HSDL2 – Hydroxysteroid dehydrogenase-like protein 2 in Felis catus [A0ABI7WWQ2]

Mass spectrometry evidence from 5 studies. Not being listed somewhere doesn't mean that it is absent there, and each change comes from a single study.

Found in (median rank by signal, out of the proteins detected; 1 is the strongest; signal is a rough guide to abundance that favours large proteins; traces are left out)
renal cortex	rank 160 of 2600 (1 study)
renal medulla	rank 160 of 2400 (1 study)
heart	rank 98 of 530 (1 study)
brain	rank 170 of 1300 (1 study)
skeletal muscle	rank 1300 of 2100 (1 study)
oocytes	rank 1800 of 3200 (1 study)